**Farnesyl diphosphate synthase (FPPS1) in Oryza sativa**

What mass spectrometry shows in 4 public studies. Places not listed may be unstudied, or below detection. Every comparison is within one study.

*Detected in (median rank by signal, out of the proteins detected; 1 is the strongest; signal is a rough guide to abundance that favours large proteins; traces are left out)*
leaf — no. 2200 of 8200 (2 studies, 1500 to 2900)
shoot — no. 2500 of 4300 (1 study)
shoot (Oryza sativa with Rhizoctonia solani) — no. 2700 of 4300 (1 study)
seedling — no. 2700 of 4200 (1 study)